## Mcm2, DNA helicase, Cricetulus griseus

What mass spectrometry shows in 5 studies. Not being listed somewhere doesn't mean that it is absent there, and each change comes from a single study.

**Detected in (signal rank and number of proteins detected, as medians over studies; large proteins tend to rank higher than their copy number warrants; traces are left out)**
- CHO-K1 cells — rank 180 of 3700 (4 studies, 120 to 320)
- CHO-K1GS cells — rank 300 of 4700 (1 study)
- CHO cells — rank 360 of 1100 (1 study)

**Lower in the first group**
- concentrated feed (hyperosmolality) vs control medium addition, day 8 — CHO DP-12 cells in fed-batch suspension culture, day 8 — 2.7x (n=4)
- day 7 vs day 3 of fed-batch cultivation — CHO-K1 cells from 2 L bioreactor fed-batch cultivations — 2.1x (n=3)